**Glucose-6-phosphate isomerase (Gpi) in Mus musculus (entries 1 to 213 of 639)**

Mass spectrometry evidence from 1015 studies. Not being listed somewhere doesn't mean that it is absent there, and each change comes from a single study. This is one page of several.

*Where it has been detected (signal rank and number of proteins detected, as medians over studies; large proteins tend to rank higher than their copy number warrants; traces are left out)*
• monocytic MDSCs  no. 14 of 1900 (1 study)
• bone marrow inflammatory monocytes  no. 27 of 6700 (1 study)
• lung fibroblasts  no. 31 of 7100 (1 study)
• sperm  no. 25 of 4200 (3 studies, 17 to 70)
• AML cells  no. 33 of 5600 (1 study)
• blood progenitor cells  no. 46 of 8300 (1 study)
• rectus femoris muscle  no. 29 of 2700 (1 study)
• Th2 cells  no. 48 of 7200 (2 studies, 38 to 59)
• cortico-hippocampal neurons  no. 36 of 3800 (1 study)
• medial prefrontal cortex  no. 29 of 2400 (1 study)
• immortalized macrophages  no. 36 of 3400 (2 studies, 15 to 56)
• cone photoreceptors  no. 21 of 1100 (1 study)
• olfactory bulb  no. 39 of 3600 (3 studies, 37 to 110)
• cultured hippocampal neurons  no. 45 of 4400 (1 study)
• mixed forebrain culture  no. 40 of 3300 (1 study)
• B16 cells  no. 52 of 5600 (1 study)
• corpus callosum  no. 50 of 5100 (2 studies, 48 to 53)
• rod photoreceptors  no. 23 of 1100 (1 study)
• N9 microglia  no. 57 of 6300 (1 study)
• thalamus  no. 52 of 5200 (2 studies, 47 to 57)
• lineage-negative bone marrow cells  no. 46 of 4000 (1 study)
• neural retina  no. 58 of 6200 (2 studies, 38 to 77)
• lung neutrophils  no. 49 of 4000 (2 studies, 30 to 68)
• intestinal juice  no. 15 of 360 (1 study)
• pericytes  no. 58 of 5000 (1 study)
• extensor digitorum longus muscle  no. 48 of 3400 (2 studies, 27 to 70)
• IMG microglial cells  no. 74 of 7700 (2 studies, 43 to 100)
• nucleus pulposus  no. 55 of 4300 (1 study)
• blood myeloid cells  no. 68 of 6000 (1 study)
• muscle  no. 53 of 3500 (3 studies, 35 to 60)
• bone marrow neutrophils  no. 56 of 3700 (4 studies, 31 to 110)
• blood basophils  no. 56 of 3700 (1 study)
• Th17 cells  no. 62 of 4600 (2 studies, 52 to 73)
• spinal cord stem cell cultures  no. 65 of 4900 (1 study)
• bone marrow myeloid cells  no. 16 of 300 (1 study)
• activated splenocytes  no. 66 of 5000 (1 study)
• lymph node T cells  no. 78 of 7000 (1 study)
• Hoxb8-derived neutrophils  no. 59 of 3900 (1 study)
• retina  no. 52 of 3000 (16 studies, middle half 32 to 75)
• hippocampal slice culture  no. 40 of 1800 (1 study)
• spinal cord macrophages  no. 89 of 8400 (1 study)
• striatum  no. 69 of 4700 (11 studies, middle half 55 to 86)
• prefrontal cortex  no. 76 of 5600 (4 studies, 52 to 89)
• RAW264.7 cells (Mus musculus with Streptococcus suis)  no. 54 of 2800 (1 study)
• cortical astrocytes  no. 64 of 3900 (2 studies, 61 to 66)
• osteoclasts  no. 60 of 3400 (1 study)
• spinal cord neural stem cells  no. 77 of 5400 (1 study)
• gastrocnemius muscle  no. 50 of 2300 (8 studies, middle half 47 to 58)
• middle cerebral artery  no. 35 of 1100 (1 study)
• forebrain  no. 74 of 4700 (2 studies, 70 to 77)
• cortical cultures  no. 70 of 4200 (1 study)
• cortical cultures (Mus musculus with Human alphaherpesvirus 1)  no. 69 of 4100 (1 study)
• quadriceps muscle  no. 61 of 3100 (3 studies, 53 to 170)
• spermatogonia  no. 84 of 5900 (2 studies, 33 to 140)
• small mesenteric artery  no. 36 of 1100 (1 study)
• hippocampus  no. 70 of 4000 (50 studies, middle half 48 to 100)
• flexor digitorum brevis muscle  no. 45 of 1700 (1 study)
• cytotoxic T cells  no. 91 of 6600 (5 studies, 62 to 140)
• diaphragm  no. 89 of 6100 (1 study)
• bone marrow monocytes  no. 73 of 4100 (1 study)
• triceps brachii muscle  no. 51 of 2000 (1 study)
• motor cortex  no. 52 of 2100 (1 study)
• cancer-associated fibroblasts  no. 85 of 5500 (1 study)
• T cells  no. 82 of 5100 (4 studies, 28 to 300)
• right atrium  no. 86 of 5500 (2 studies, 53 to 120)
• left atrium  no. 84 of 5300 (2 studies, 55 to 110)
• skeletal muscle  no. 64 of 3000 (18 studies, middle half 42 to 91)
• cortex  no. 68 of 3400 (4 studies, 20 to 130)
• spermatocytes  no. 100 of 7000 (1 study)
• large intestine  no. 100 of 7300 (1 study)
• brain  no. 81 of 4400 (48 studies, middle half 60 to 120)
• Hoxb8-derived macrophages  no. 90 of 5100 (2 studies, 76 to 100)
• peripheral nerve  no. 68 of 2900 (1 study)
• activated T cells  no. 61 of 2300 (1 study)
• hypothalamus  no. 81 of 3900 (9 studies, middle half 47 to 98)
• LLC cells  no. 96 of 5500 (1 study)
• cecum  no. 85 of 4200 (1 study)
• liver endothelial cells  no. 85 of 4100 (1 study)
• heart infarct border zone  no. 74 of 2900 (1 study)
• ventral mesencephalon  no. 53 of 1500 (1 study)
• γδT17 cells  no. 110 of 6100 (1 study)
• Ba/F3 cells  no. 98 of 4900 (3 studies, 15 to 110)
• brain endothelial cells  no. 86 of 3700 (6 studies, 55 to 220)
• preosteoclasts  no. 110 of 5600 (1 study)
• T-cell blasts  no. 94 of 4100 (1 study)
• immortalized bone marrow-derived macrophages  no. 98 of 4400 (5 studies, 29 to 270)
• cerebral cortex  no. 100 of 4400 (16 studies, middle half 69 to 120)
• midbrain  no. 110 of 5100 (1 study)
• BV-2 cells  no. 120 of 6000 (5 studies, 53 to 310)
• jejunum  no. 110 of 4500 (4 studies, 71 to 350)
• skin fibroblasts  no. 120 of 5400 (1 study)
• forearm bone  no. 130 of 6400 (1 study)
• LM3 cells  no. 120 of 5800 (1 study)
• medial forebrain bundle  no. 62 of 1500 (1 study)
• pulmonary artery smooth muscle cells  no. 77 of 2200 (1 study)
• intestinal organoids  no. 110 of 4600 (3 studies, 71 to 120)
• soleus muscle  no. 97 of 3500 (8 studies, middle half 60 to 150)
• caudate putamen  no. 63 of 1500 (1 study)
• tibialis anterior muscle  no. 74 of 1900 (4 studies, 57 to 76)
• cultured microglia  no. 140 of 7000 (1 study)
• brainstem  no. 120 of 5000 (2 studies)
• glomeruli  no. 170 of 9700 (1 study)
• CT26 cells  no. 78 of 2100 (1 study)
• gonadal adipose tissue  no. 140 of 6400 (1 study)
• embryonic heart ventricle  no. 38 of 500 (1 study)
• kidney (Mus musculus with Mouse kidney parvovirus)  no. 79 of 2100 (1 study)
• spinal cord  no. 100 of 3300 (6 studies, 74 to 130)
• muscle-tendon junction  no. 100 of 3400 (1 study)
• colonic mucus  no. 69 of 1500 (1 study)
• leukemia stem cells  no. 140 of 6100 (2 studies, 32 to 240)
• head  no. 140 of 5800 (1 study)
• bone marrow-derived dendritic cells (Mus musculus with Murine coronavirus)  no. 93 of 2600 (1 study)
• paw skin  no. 160 of 6900 (2 studies, 140 to 170)
• bone marrow  no. 96 of 2600 (5 studies, 25 to 150)
• proximal colon  no. 140 of 5900 (1 study)
• retinal progenitor cells  no. 130 of 4700 (1 study)
• reprogrammed hepatocytes  no. 120 of 3800 (1 study)
• C2C12 myoblasts  no. 79 of 1700 (1 study)
• hippocampal graft (Homo sapiens with Mus musculus)  no. 170 of 7600 (1 study)
• posterior presomitic mesoderm  no. 170 of 7400 (1 study)
• pelvis  no. 150 of 6100 (1 study)
• frontal cortex  no. 130 of 4200 (3 studies, 50 to 240)
• dentate gyrus granule cell layer  no. 120 of 3700 (1 study)
• nucleus accumbens  no. 82 of 1700 (4 studies, 50 to 110)
• spleen T cells  no. 120 of 3300 (1 study)
• ventral tegmental area  no. 120 of 3200 (1 study)
• epididymal white adipose tissue  no. 140 of 4800 (5 studies, 120 to 780)
• lung tumor  no. 140 of 5000 (2 studies, 60 to 230)
• calvaria  no. 140 of 4600 (1 study)
• distal colon  no. 160 of 6000 (1 study)
• gastruloids  no. 150 of 5000 (1 study)
• forepaw  no. 120 of 3500 (1 study)
• hippocampal CA pyramidal cell layer  no. 130 of 3800 (1 study)
• circle of Willis  no. 130 of 4000 (1 study)
• cardiac outflow tract  no. 170 of 6200 (1 study)
• Hoxb8-FL cells  no. 110 of 2600 (1 study)
• brown adipose tissue  no. 140 of 4300 (11 studies, middle half 96 to 170)
• C2C12 cells  no. 170 of 6100 (2 studies, 110 to 220)
• adipose tissue  no. 170 of 6500 (1 study)
• synovial fluid  no. 95 of 2000 (1 study)
• podocytes  no. 160 of 5500 (2 studies)
• cerebellum  no. 130 of 3400 (13 studies, middle half 75 to 150)
• NSC-34 cells  no. 170 of 6300 (1 study)
• CD4+ T cells  no. 170 of 6100 (9 studies, middle half 99 to 220)
• anterior presomitic mesoderm  no. 190 of 7500 (1 study)
• BMA3.1A7 cells  no. 160 of 5500 (1 study)
• NIH-3T3 cells  no. 140 of 4100 (10 studies, middle half 92 to 160)
• myeloid-derived suppressor cells  no. 41 of 340 (1 study)
• PMJ2-R cells  no. 43 of 370 (1 study)
• astrocytes  no. 190 of 6800 (2 studies, 120 to 260)
• kidney abscess (Mus musculus with Staphylococcus aureus)  no. 100 of 2100 (1 study)
• intestine  no. 180 of 6000 (4 studies, 47 to 940)
• left ventricle  no. 160 of 4600 (7 studies, 64 to 190)
• testis  no. 170 of 5200 (9 studies, middle half 150 to 210)
• hippocampal neurons  no. 200 of 7300 (2 studies)
• heart left ventricle  no. 120 of 2500 (8 studies, middle half 92 to 140)
• somites  no. 200 of 7500 (1 study)
• natural killer cells  no. 160 of 4600 (2 studies, 150 to 170)
• small intestine  no. 170 of 5200 (3 studies, 91 to 350)
• thoracic aorta  no. 160 of 4400 (2 studies, 150 to 160)
• late 2-cell embryo  no. 170 of 5200 (2 studies, 130 to 210)
• kidney glomerulus  no. 220 of 8800 (1 study)
• dorsal root ganglion  no. 210 of 7900 (3 studies, 210 to 1400)
• hematopoietic progenitor cells  no. 200 of 6600 (1 study)
• dorsal root ganglion macrophages  no. 100 of 1900 (1 study)
• NCU10K cells  no. 140 of 3600 (1 study)
• right ventricle  no. 170 of 4800 (4 studies, 81 to 180)
• cochlea  no. 88 of 1300 (1 study)
• Hepa 1-6 cells  no. 220 of 7800 (1 study)
• LSK hematopoietic stem and progenitor cells  no. 97 of 1500 (1 study)
• activated B cells  no. 220 of 7800 (2 studies, 130 to 300)
• colon  no. 140 of 3300 (12 studies, middle half 98 to 190)
• late 1-cell embryo  no. 180 of 5200 (2 studies, 150 to 210)
• MH22a cells  no. 200 of 6300 (1 study)
• bone marrow-derived dendritic cells  no. 140 of 2900 (2 studies, 120 to 150)
• superior mesenteric artery  no. 130 of 2400 (1 study)
• RAW264.7 cells  no. 160 of 3800 (6 studies, 38 to 380)
• lens  no. 140 of 3100 (2 studies, 110 to 170)
• MIN6 cells  no. 190 of 5600 (2 studies, 76 to 310)
• MII oocytes  no. 160 of 3800 (4 studies, 110 to 210)
• neural progenitor cells  no. 180 of 4600 (2 studies, 46 to 310)
• macrophages  no. 190 of 5500 (2 studies, 150 to 230)
• kidney  no. 180 of 4800 (28 studies, middle half 130 to 240)
• Purkinje cells  no. 140 of 2600 (1 study)
• sciatic nerve  no. 200 of 5500 (6 studies, 73 to 520)
• fetal liver HSPCs  no. 160 of 3800 (1 study)
• heart  no. 150 of 3400 (38 studies, middle half 110 to 200)
• lymph node fibroblastic reticular cells  no. 140 of 2800 (1 study)
• Hoxb8 progenitor cells  no. 180 of 4800 (1 study)
• preMegE bone marrow progenitors  no. 170 of 4200 (1 study)
• CD8+ T cells  no. 220 of 6500 (15 studies, middle half 160 to 240)
• spleen  no. 220 of 6300 (12 studies, middle half 170 to 320)
• cortical thymic epithelial cells  no. 150 of 2900 (1 study)
• glomerular endothelial cells  no. 180 of 4000 (1 study)
• colon (Mus musculus with Citrobacter rodentium)  no. 190 of 4700 (1 study)
• neuroblastoma tumor  no. 250 of 8200 (2 studies, 200 to 300)
• TtT/GF cells  no. 120 of 2000 (1 study)
• thymus  no. 250 of 7800 (3 studies, 180 to 460)
• alveolar type 2 cells  no. 170 of 3700 (1 study)
• forebrain excitatory neurons  no. 200 of 4700 (1 study)
• naive CD4+ T cells  no. 170 of 3500 (4 studies, 140 to 810)
• ear dermis  no. 130 of 2000 (1 study)
• MutuDC cells  no. 230 of 6400 (1 study)
• submandibular gland  no. 180 of 3900 (1 study)
• tenocytes  no. 230 of 6200 (1 study)
• primary neurons  no. 210 of 5000 (2 studies, 140 to 280)
• preCFU-E bone marrow progenitors  no. 200 of 4400 (1 study)
• suprachiasmatic nucleus  no. 120 of 1500 (1 study)
• Y1 cells  no. 180 of 3400 (1 study)
• subcutaneous white adipose tissue  no. 240 of 6100 (3 studies, 140 to 270)
• sublingual gland  no. 190 of 3900 (1 study)
• lung  no. 220 of 5000 (21 studies, middle half 180 to 300)
• lung adenocarcinoma cells  no. 230 of 5500 (1 study)